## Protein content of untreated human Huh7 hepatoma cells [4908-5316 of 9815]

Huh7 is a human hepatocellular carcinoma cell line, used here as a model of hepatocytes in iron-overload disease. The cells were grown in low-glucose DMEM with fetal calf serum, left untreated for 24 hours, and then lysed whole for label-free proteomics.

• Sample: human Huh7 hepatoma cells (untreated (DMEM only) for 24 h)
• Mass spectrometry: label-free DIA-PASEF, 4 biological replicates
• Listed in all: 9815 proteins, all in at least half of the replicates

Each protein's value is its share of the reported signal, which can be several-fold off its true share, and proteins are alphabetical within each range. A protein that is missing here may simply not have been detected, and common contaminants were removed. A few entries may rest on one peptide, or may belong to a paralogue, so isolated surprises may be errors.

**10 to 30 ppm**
ABCA2; ABCB7; ACBD6; ACD; AFTPH; AHCYL2; AKIRIN2; AKR1B10; ALDH5A1; AMBRA1; AMIGO2; ANK2; AP5Z1; ARHGAP12; ARHGAP29; ARHGEF6; ARID2; ARRB2; ASPSCR1; ASXL1; ATG4B; ATM; ATP7B.
AVEN; B4GALT5; BAG1; BAZ2A; BCR; BET1L; BLOC1S1; BLOC1S3; BLOC1S6; BPTF; BRCC3; BRD2; BTD; C18orf32; C19orf12; C6orf47; CAMSAP1; CARMIL1; CCL20; CCNH; CENPK; CEP41; CEPT1.
CFH; CHAF1B; CHEK1; CHMP1A; CHST3; CKLF; CLCN3; CLCN5; CLDN12; CLK3; CLN5; CLN8; CMAS; CNNM4; CNOT8; COBL; COG8; COL1A1; COMMD5; COPRS; COQ5; CPSF4; CRADD.
CREG1; CRTC2; CSNK1E; CTCF; CTSH; CTU2; CWF19L2; CXCL16; CXCL6; CYSTM1; DAXX; DCAF15; DCP1B; DCP2; DDX19A; DGCR8; DHRS3; DNAAF10; DNAJA4; DNAJC5; DNM3; DNMT3A; DNTTIP1.
DSC2; DUS1L; EEF1AKMT2; EEF2K; EFCAB3; EFR3A; EIF2AK4; EIF4EBP2; EIF4ENIF1; EMC9; EP300; EPG5; EPHB6; ERCC1; ERCC3; ERRFI1; EXD2; EXOG; FADS3; FAM78B; FAM83D; FANCG; FBLN1.
FECH; FERRY3; FGFR3; FHL1; FKBP14; FKBP1B; FKRP; FLVCR1; FMC1; FOXP4; FST; FUCA1; GALC; GALNT10; GATA6; GBA2; GCFC2; GGA2; GGPS1; GID4; GLA; GLE1; GNG10.
GPATCH8; GPR89A/GPR89B; GRB10; GRN; GSKIP; GTF2H1; GTF2H3; GTF2H4; GUF1; HAAO; HAUS3; HAX1; HDAC3; HEATR6; HEG1; HELZ2; HEMK2; HERC1; HGFAC; HGSNAT; HIGD2A; HINT3; HLTF.
HOMER1; HOMER3; HSCB; IDNK; IFT74; IKBKG; INPP4A; INTS11; INTS2; INTS5; IPO13; ISCA2; KANK2; KCT2; KDM4B; KDM5C; KDM6B; KHDC4; KIAA1143; KIF16B; KIF18B; KITLG; KLHDC4.
KLHL22; KMT2A; KYAT1; LAMB2; LAMTOR2; LENG1; LIFR; LIMS1; LIN54; LYPLAL1; LYSMD1; LYZ; MAP3K7; MAPK3; MARK4; MATN3; MBD2; MCM10; MECP2; MED11; MED22; MEF2A; MET.
METTL14; METTL26; METTL5; MGA; MGMT; MICU1; MINDY3; MIOS; MLLT1; MLST8; MMADHC; MPP2; MRFAP1L2; MRM3; MRPL27; MT-CO3; MTARC2; MTF2; MTHFR; MTMR2; MTX3; MXRA7; MYADM.
N4BP2; NAA38; NARS2; NBEAL1; NDFIP2; NDUFAF7; NDUFC1; NDUFV3; NEO1; NFYA; NKAPD1; NKIRAS1; NME6; NMNAT1; NR2F6; NRP2; NSL1; NSUN3; NUDT12; ODR4; ORM1; PARL; PBX1.
PDCD2L; PDK1; PDK3; PDSS2; PEAK1; PECR; PHACTR2; PHF2; PHKG2; PIAS4; PIK3CB; PKN1; PLPP3; PLXNC1; PNISR; POLA1; POLG; POLR3C; PPCDC; PPFIA2; PPFIBP2; PRADC1; PRKAA2.
PRKAB2; PRR11; PRR5; PSMG4; PTEN; PTGFRN; PXYLP1; PYGO2; RAB3IP; RAB40C; RAB6B; RABEPK; RAP1B; RAP2A; RAP2C; RASA1; RBM33; RBM6; RBMS1; REEP4; RELB; REXO4; RLIG1.
RNASET2; RNF25; RNGTT; ROMO1; RRP15; S100A4; SALL2; SCGB1A1; SCLT1; SDHC; SESTD1; SETD1A; SFXN2; SFXN4; SGCB; SH3BP4; SH3PXD2B; SHROOM3; SIPA1L2; SKA3; SLC25A18; SLC2A6; SLC30A10.
SLC39A11; SLC39A7; SLC4A4; SMARCAL1; SNAPIN; SNX16; SNX7; SORL1; SOX9; SPECC1; SPTLC3; SRBD1; SRGAP2; ST6GAL1; STAT6; STIM1; STK38L; STX16; SUPT7L; TACO1; TAF10; TAF3; TAPT1.
TASOR; TAX1BP1; TBC1D24; TBC1D9B; TCEA3; TDRP; THEM4; TIMM10; TIMP3; TMED1; TMED8; TMEM11; TMEM132A; TMEM141; TMEM168; TMEM177; TMF1; TMOD1; TMPPE; TNFRSF10D; TNFRSF12A; TNIP2; TP53BP2.
TRIAP1; TRIM11; TRIM26; TRIM3; TRIM32; TRIR; TRPA1; TRPC4AP; TSEN15; TSEN2; TSEN54; TSR2; TTC13; TTC4; TUBA4B; TUT7; UBL3; UBLCP1; UEVLD; UNC119B; UQCC3; USP32; VCAN.
VMP1; VPS50; VRK3; WASHC3; WBP4; WDCP; WWOX; XPO6; XRCC4; XXYLT1; ZC3H7A; ZDHHC13; ZFYVE1; ZNF516; ZNF644; ZNF768; ZRANB2; ZWINT.